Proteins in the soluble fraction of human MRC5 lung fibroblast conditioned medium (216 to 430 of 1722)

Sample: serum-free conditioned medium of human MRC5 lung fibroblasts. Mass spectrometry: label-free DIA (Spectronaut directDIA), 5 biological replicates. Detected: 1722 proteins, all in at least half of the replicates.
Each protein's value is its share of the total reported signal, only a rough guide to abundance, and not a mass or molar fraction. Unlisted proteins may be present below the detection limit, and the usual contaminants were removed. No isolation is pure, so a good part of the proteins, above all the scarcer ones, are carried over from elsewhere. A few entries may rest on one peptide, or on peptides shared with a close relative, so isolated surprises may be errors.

Gene,Name,Abundance (ppm),Detected in,Known location
TNPO1,Transportin-1,570,5/5,cytoplasm and nucleus
CLIC1,Chloride intracellular channel protein 1,570,5/5,nucleus and cytoplasm
PFN1,Profilin-1,560,5/5,cytoplasm and cytoskeleton
GDI2,Rab GDP dissociation inhibitor beta,560,5/5,cytoplasm and membrane
H3C15,Histone H3.2,550,5/5,nucleus and chromosome
AHCY,Adenosylhomocysteinase,540,5/5,cytoplasm and melanosome
TIMP2,Metalloproteinase inhibitor 2,540,5/5,secreted
TFG,Protein TFG,540,5/5,endoplasmic reticulum
PTK7,Inactive tyrosine-protein kinase 7,540,5/5,membrane and cell junction
PSMB7,Proteasome subunit beta type-7,540,5/5,cytoplasm and nucleus
MATN2,Matrilin-2,530,5/5,secreted
PAPPA,Pappalysin-1,530,5/5,secreted
PLAT,Tissue-type plasminogen activator,530,5/5,secreted and extracellular space
SERPINB6,Serpin B6,530,5/5,cytoplasm
NUCB1,Nucleobindin-1,520,5/5,Golgi and cytoplasm
MDH1,"Malate dehydrogenase, cytoplasmic",520,5/5,cytoplasm and cytosol
CAND1,Cullin-associated NEDD8-dissociated protein 1,510,5/5,cytoplasm and nucleus
NPEPPS,Puromycin-sensitive aminopeptidase,510,5/5,cytoplasm and cytosol
EDIL3,EGF-like repeat and discoidin I-like domain-containing protein 3,510,5/5,secreted
TPM3,Tropomyosin alpha-3 chain,500,5/5,cytoplasm and cytoskeleton
PSMA6,Proteasome subunit alpha type-6,490,5/5,cytoplasm and nucleus
AFM,Afamin,490,5/5,secreted
MRC2,C-type mannose receptor 2,490,5/5,membrane
APEH,Acylamino-acid-releasing enzyme,490,5/5,cytoplasm
ATXN2L,Ataxin-2-like protein,480,5/5,membrane and cytoplasm
RPL12,Large ribosomal subunit protein uL11,480,5/5,cytoplasm
ILF3,Interleukin enhancer-binding factor 3,480,5/5,nucleus and nucleolus
VAT1,Synaptic vesicle membrane protein VAT-1 homolog,480,5/5,cytoplasm and mitochondrion
COPS3,COP9 signalosome complex subunit 3,470,5/5,cytoplasm and nucleus
LGALS3,Galectin-3,470,5/5,cytoplasm and nucleus
CORO1C,Coronin-1C,470,5/5,cell membrane and cell projection
IQGAP1,Ras GTPase-activating-like protein IQGAP1,470,5/5,cell membrane and nucleus
APOE,Apolipoprotein E,460,5/5,secreted and extracellular space
DPYSL2,Dihydropyrimidinase-related protein 2,460,5/5,cytoplasm and cytosol
GSTP1,Glutathione S-transferase P,460,5/5,cytoplasm and mitochondrion
LTBP4,Latent-transforming growth factor beta-binding protein 4,460,5/5,secreted and extracellular space
PDE5A,"cGMP-specific 3',5'-cyclic phosphodiesterase",460,5/5,
NUDC,Nuclear migration protein nudC,450,5/5,cytoplasm and cytoskeleton
ROBO1,Roundabout homolog 1,450,5/5,cell membrane and cell projection
IGFBP5,Insulin-like growth factor-binding protein 5,440,5/5,secreted and cytoplasm
TALDO1,Transaldolase,440,5/5,nucleus and cytoplasm
PSMD11,26S proteasome non-ATPase regulatory subunit 11,440,5/5,nucleus and cytoplasm
TCEA1,Transcription elongation factor A protein 1,440,3/5,nucleus
ACTB,"Actin, cytoplasmic 1",440,5/5,cytoplasm and cytoskeleton
ACTBL2,Beta-actin-like protein 2,430,5/5,cytoplasm and cytoskeleton
PGM1,Phosphoglucomutase-1,430,5/5,cytoplasm
PGD,"6-phosphogluconate dehydrogenase, decarboxylating",430,5/5,cytoplasm
NUP93,Nuclear pore complex protein Nup93,430,4/5,nucleus and nuclear pore complex
PLS3,Plastin-3,430,5/5,cytoplasm
CAPZB,F-actin-capping protein subunit beta,430,5/5,cytoplasm and cytoskeleton
PSMB3,Proteasome subunit beta type-3,420,5/5,cytoplasm and nucleus
PSMB4,Proteasome subunit beta type-4,420,5/5,cytoplasm and nucleus
FBN1,Fibrillin-1,420,5/5,secreted and extracellular space
MEGF8,Multiple epidermal growth factor-like domains protein 8,420,5/5,membrane
CSPG4,Chondroitin sulfate proteoglycan 4,420,5/5,cell membrane and apical cell membrane
CLIC4,Chloride intracellular channel protein 4,420,5/5,cytoplasm and cytoskeleton
DDX39B,Spliceosome RNA helicase DDX39B,420,5/5,nucleus and cytoplasm
COL5A2,Collagen alpha-2(V) chain,410,5/5,secreted and extracellular space
SET,Protein SET,410,5/5,cytoplasm and cytosol
RNH1,Ribonuclease inhibitor,410,5/5,cytoplasm and nucleus
HSPA4L,Heat shock 70 kDa protein 4L,410,5/5,cytoplasm and nucleus
RPSA,Small ribosomal subunit protein uS2,410,5/5,cell membrane and cytoplasm
NPM1,Nucleophosmin,410,5/5,nucleus and nucleolus
STC2,Stanniocalcin-2,400,5/5,secreted
CD44,CD44 antigen,400,5/5,cell membrane and cell projection
PGM3,Phosphoacetylglucosamine mutase,400,5/5,
ARPC1B,Actin-related protein 2/3 complex subunit 1B,390,5/5,cytoplasm and cytoskeleton
F13A1,Coagulation factor XIII A chain,390,5/5,cytoplasm and secreted
TUBB6,Tubulin beta-6 chain,390,5/5,cytoplasm and cytoskeleton
PRMT1,Protein arginine N-methyltransferase 1,390,5/5,nucleus and nucleoplasm
CAPZA1,F-actin-capping protein subunit alpha-1,390,5/5,cytoplasm and cytoskeleton
ECM1,Extracellular matrix protein 1,390,5/5,secreted and extracellular space
MDH2,"Malate dehydrogenase, mitochondrial",390,5/5,mitochondrion
AP2M1,AP-2 complex subunit mu,390,5/5,cell membrane and membrane
CAPZA2,F-actin-capping protein subunit alpha-2,390,5/5,
RAN,GTP-binding nuclear protein Ran,390,5/5,nucleus and cytoplasm
TNC,Tenascin,380,5/5,secreted and extracellular space
YBX3,Y-box-binding protein 3,380,5/5,cytoplasm and nucleus
CFH,Complement factor H,380,5/5,secreted
EIF4A2,Eukaryotic initiation factor 4A-II,380,5/5,
HARS1,"Histidine--tRNA ligase, cytoplasmic",380,5/5,cytoplasm
NME1,Nucleoside diphosphate kinase A,380,5/5,cytoplasm and nucleus
H2BC11/H2BC17/H2BC3/…,Histone H2B type 1-J,370,5/5,nucleus and chromosome
MAPK3,Mitogen-activated protein kinase 3,370,5/5,cytoplasm and nucleus
PRDX1,Peroxiredoxin-1,370,5/5,cytoplasm and melanosome
NEO1,Neogenin,370,5/5,cell membrane
STRAP,Serine-threonine kinase receptor-associated protein,370,5/5,cytoplasm and nucleus
VPS35,Vacuolar protein sorting-associated protein 35,370,5/5,cytoplasm and membrane
PSAP,Prosaposin,370,5/5,lysosome and secreted
CKAP5,Cytoskeleton-associated protein 5,370,5/5,cytoplasm and cytoskeleton
COMP,Cartilage oligomeric matrix protein,360,5/5,secreted and extracellular space
MANBA,Beta-mannosidase,360,5/5,lysosome
FCN3,Ficolin-3,360,5/5,secreted
P4HA1,Prolyl 4-hydroxylase subunit alpha-1,360,5/5,endoplasmic reticulum
ARPC5,Actin-related protein 2/3 complex subunit 5,360,5/5,cytoplasm and cytoskeleton
LRP1,Prolow-density lipoprotein receptor-related protein 1,360,5/5,cell membrane and membrane
IPO5,Importin-5,360,5/5,cytoplasm and nucleus
PEPD,Xaa-Pro dipeptidase,360,5/5,
XPNPEP1,Xaa-Pro aminopeptidase 1,350,5/5,cytoplasm and cytosol
TRHDE,Thyrotropin-releasing hormone-degrading ectoenzyme,350,5/5,membrane
HADH,"Hydroxyacyl-coenzyme A dehydrogenase, mitochondrial",350,4/5,mitochondrion
CLTC,Clathrin heavy chain 1,350,5/5,cytoplasmic vesicle membrane and membrane
PROS1,Vitamin K-dependent protein S,350,5/5,secreted
SEPTIN11,Septin-11,350,5/5,cytoplasm and cytoskeleton
NRP1,Neuropilin-1,350,5/5,secreted and mitochondrion
PPL,Periplakin,350,5/5,cell junction and desmosome
PTPRS,Receptor-type tyrosine-protein phosphatase S,350,5/5,cell membrane and cell projection
SRPX2,Sushi repeat-containing protein SRPX2,350,5/5,secreted and cytoplasm
MMP1,Interstitial collagenase,340,5/5,secreted and extracellular space
BLMH,Bleomycin hydrolase,340,5/5,cytoplasm and cytoplasmic granule
F10,Coagulation factor X,340,5/5,secreted
IGF2R,Cation-independent mannose-6-phosphate receptor,340,5/5,Golgi and endosome membrane
GDI1,Rab GDP dissociation inhibitor alpha,330,5/5,cytoplasm and Golgi
COPG1,Coatomer subunit gamma-1,330,5/5,cytoplasm and Golgi
ENO2,Gamma-enolase,330,5/5,cytoplasm and cell membrane
ATP5F1B,"ATP synthase F(1) complex subunit beta, mitochondrial",330,5/5,mitochondrion
HGF,Hepatocyte growth factor,330,5/5,
GPS1,COP9 signalosome complex subunit 1,330,5/5,cytoplasm and nucleus
NID2,Nidogen-2,330,5/5,secreted and extracellular space
UGP2,UTP--glucose-1-phosphate uridylyltransferase,330,5/5,cytoplasm
RPLP0,Large ribosomal subunit protein uL10,320,5/5,nucleus and cytoplasm
YWHAH,14-3-3 protein eta,320,5/5,
LTBP3,Latent-transforming growth factor beta-binding protein 3,320,5/5,secreted and extracellular space
G6PD,Glucose-6-phosphate 1-dehydrogenase,320,5/5,cytoplasm and cytosol
MIF,Macrophage migration inhibitory factor,320,5/5,secreted and cytoplasm
P3H1,Prolyl 3-hydroxylase 1,320,5/5,endoplasmic reticulum and secreted
FBN2,Fibrillin-2,320,5/5,secreted and extracellular space
KCTD11,BTB/POZ domain-containing protein KCTD11,320,5/5,
ALDH2,"Aldehyde dehydrogenase, mitochondrial",320,5/5,mitochondrion
SND1,Staphylococcal nuclease domain-containing protein 1,320,5/5,cytoplasm and nucleus
COL4A1,Collagen alpha-1(IV) chain,310,5/5,secreted and extracellular space
SNRPD3,Small nuclear ribonucleoprotein Sm D3,310,5/5,cytoplasm and cytosol
EIF4ENIF1,Eukaryotic translation initiation factor 4E transporter,310,4/5,cytoplasm and p-body
CARS1,"Cysteine--tRNA ligase, cytoplasmic",310,5/5,cytoplasm
RPS3,Small ribosomal subunit protein uS3,310,5/5,cytoplasm and nucleus
RTN4,Reticulon-4,310,5/5,endoplasmic reticulum and cell membrane
DPYSL3,Dihydropyrimidinase-related protein 3,310,5/5,cytoplasm and cell projection
FSTL1,Follistatin-related protein 1,310,5/5,secreted
DPP3,Dipeptidyl peptidase 3,310,5/5,cytoplasm and cytosol
TPM1,Tropomyosin alpha-1 chain,300,5/5,cytoplasm and cytoskeleton
SNX1,Sorting nexin-1,300,5/5,endosome membrane and Golgi
THBS4,Thrombospondin-4,300,5/5,endoplasmic reticulum and sarcoplasmic reticulum
PTN,Pleiotrophin,300,5/5,secreted
PRIM2,DNA primase large subunit,300,4/5,
RANGAP1,Ran GTPase-activating protein 1,300,5/5,cytoplasm and nucleus
PPP2R1A,Serine/threonine-protein phosphatase 2A 65 kDa regulatory subunit A alpha isoform,300,5/5,cytoplasm and nucleus
CCT2,T-complex protein 1 subunit beta,300,5/5,cytoplasm
COL15A1,Collagen alpha-1(XV) chain,300,5/5,secreted and extracellular space
ISOC1,Isochorismatase domain-containing protein 1,300,4/5,
CAP1,Adenylyl cyclase-associated protein 1,290,5/5,cell membrane
SOD2,"Superoxide dismutase [Mn], mitochondrial",290,5/5,mitochondrion
PSAT1,Phosphoserine aminotransferase,290,5/5,
C1QTNF3,Complement C1q tumor necrosis factor-related protein 3,290,5/5,secreted
CS,"Citrate synthase, mitochondrial",290,5/5,mitochondrion
LGALS1,Galectin-1,290,5/5,secreted and extracellular space
CNOT1,CCR4-NOT transcription complex subunit 1,290,5/5,cytoplasm and p-body
CCT4,T-complex protein 1 subunit delta,290,5/5,cytoplasm and melanosome
SEC23A,Protein transport protein Sec23A,290,5/5,cytoplasmic vesicle and copii-coated vesicle membrane
CCT8,T-complex protein 1 subunit theta,290,5/5,cytoplasm and cytoskeleton
MYL6,Myosin light polypeptide 6,290,5/5,
SPTAN1,"Spectrin alpha chain, non-erythrocytic 1",290,5/5,cytoplasm and cytoskeleton
CTSC,Dipeptidyl peptidase 1,280,5/5,lysosome
PODN,Podocan,280,5/5,secreted and extracellular space
SRPX,Sushi repeat-containing protein SRPX,280,5/5,cell surface
NACA,"Nascent polypeptide-associated complex subunit alpha, muscle-specific form",280,5/5,cytoplasm and nucleus
HSPB1,Heat shock protein beta-1,280,5/5,cytoplasm and nucleus
VASN,Vasorin,280,5/5,membrane and secreted
ILF2,Interleukin enhancer-binding factor 2,280,5/5,nucleus and nucleolus
GSTM5,Glutathione S-transferase Mu 5,280,5/5,cytoplasm
NARS1,"Asparagine--tRNA ligase, cytoplasmic",280,5/5,cytoplasm
CAPN2,Calpain-2 catalytic subunit,280,5/5,cytoplasm and cell membrane
CPQ,Carboxypeptidase Q,270,5/5,endoplasmic reticulum and Golgi
CSF1,Macrophage colony-stimulating factor 1,270,5/5,cell membrane and secreted
UBA2,SUMO-activating enzyme subunit 2,270,5/5,cytoplasm and nucleus
HSP90AB4P,Putative heat shock protein HSP 90-beta 4,270,5/5,cytoplasm
CUTA,Protein CutA,270,5/5,
VNN1,Pantetheinase,270,5/5,cell membrane
SERPINE2,Glia-derived nexin,270,5/5,secreted and extracellular space
CPA4,Carboxypeptidase A4,270,5/5,secreted
CFL1,Cofilin-1,270,5/5,nucleus and cytoplasm
RPL10A,Large ribosomal subunit protein uL1,270,5/5,cytoplasm
GBE1,"1,4-alpha-glucan-branching enzyme",260,5/5,
PYGL,"Glycogen phosphorylase, liver form",260,5/5,cytoplasm and cytosol
CEMIP,Cell migration-inducing and hyaluronan-binding protein,260,5/5,nucleus and cytoplasm
FAT1,Protocadherin Fat 1,260,5/5,cell membrane and nucleus
PRDX6,Peroxiredoxin-6,260,5/5,cytoplasm and lysosome
FAH,Fumarylacetoacetase,260,5/5,
PPP1CC,Serine/threonine-protein phosphatase PP1-gamma catalytic subunit,260,5/5,cytoplasm and nucleus
TASOR2,Protein TASOR 2,260,5/5,
ALDOB,Fructose-bisphosphate aldolase B,260,5/5,cytoplasm and cytosol
ATRN,Attractin,260,5/5,cell membrane and secreted
UAP1,UDP-N-acetylhexosamine pyrophosphorylase,260,5/5,cytoplasm and cytosol
LAMA4,Laminin subunit alpha-4,260,5/5,secreted and extracellular space
LAP3,Cytosol aminopeptidase,260,5/5,cytoplasm
AMY1A,,250,5/5,
PSMG2,Proteasome assembly chaperone 2,250,4/5,nucleus
ECH1,"Delta(3,5)-Delta(2,4)-dienoyl-CoA isomerase, mitochondrial",250,5/5,mitochondrion and peroxisome
DCHS1,Protocadherin-16,250,5/5,cell membrane
KRT19,"Keratin, type I cytoskeletal 19",250,5/5,
CAPN1,Calpain-1 catalytic subunit,250,5/5,cytoplasm and cell membrane
NQO1,NAD(P)H dehydrogenase [quinone] 1,250,5/5,cytoplasm and cytosol
HSPG2,Basement membrane-specific heparan sulfate proteoglycan core protein,250,5/5,secreted and extracellular space
TUBB2B,Tubulin beta-2B chain,250,5/5,cytoplasm and cytoskeleton
SPOCK1,Testican-1,250,5/5,secreted and extracellular space
ARPC1A,Actin-related protein 2/3 complex subunit 1A,250,5/5,cytoplasm and cytoskeleton
PARK7,Parkinson disease protein 7,250,5/5,cell membrane and cytoplasm
GARS1,Glycine--tRNA ligase,250,5/5,cytoplasm and cell projection
USP5,Ubiquitin carboxyl-terminal hydrolase 5,240,5/5,cytoplasm and stress granule
ADAM9,Disintegrin and metalloproteinase domain-containing protein 9,240,5/5,cell membrane and secreted
ME1,NADP-dependent malic enzyme,240,5/5,cytoplasm
FBLN5,Fibulin-5,240,5/5,secreted and extracellular space
SEMA5B,Semaphorin-5B,240,4/5,membrane
NAP1L1,Nucleosome assembly protein 1-like 1,240,5/5,nucleus and melanosome
BTD,Biotinidase,240,5/5,secreted and extracellular space
TCOF1,Treacle protein,240,5/5,nucleus and nucleolus